# CSNK2A1 – Protein kinase domain-containing protein in Felis catus

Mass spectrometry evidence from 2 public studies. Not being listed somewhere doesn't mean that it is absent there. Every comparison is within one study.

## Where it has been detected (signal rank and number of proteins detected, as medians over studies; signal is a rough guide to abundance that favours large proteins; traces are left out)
- oocytes [no. 850 of 3200 (1 study)]
- connective tissue [no. 1200 of 1800 (1 study)]
- skeletal muscle [no. 1300 of 2100 (1 study)]